# Rattus norvegicus Tma7 Translation machinery associated 7 homolog

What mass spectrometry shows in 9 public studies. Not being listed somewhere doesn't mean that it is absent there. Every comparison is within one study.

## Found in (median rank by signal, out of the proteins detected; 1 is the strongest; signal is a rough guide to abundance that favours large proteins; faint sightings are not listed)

- cultured neuronal cells: #780 of 6300 (1 study)
- cardiomyocytes: #1600 of 4000 (1 study)
- oligodendrocyte precursor cells: #1600 of 3400 (1 study)
- hippocampus: #2900 of 8500 (2 studies, 2400 to 3300)
- INS-1 cells: #2800 of 5000 (1 study)
- Sertoli cells: #2900 of 4400 (1 study)
- right ventricle: #3500 of 5300 (1 study)
- heart: #4700 of 6700 (1 study)

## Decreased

- primary oligodendrocyte precursor cells from neonatal rat cortex, differentiated in culture; 6 days of differentiation vs undifferentiated: 2.3× (n=2)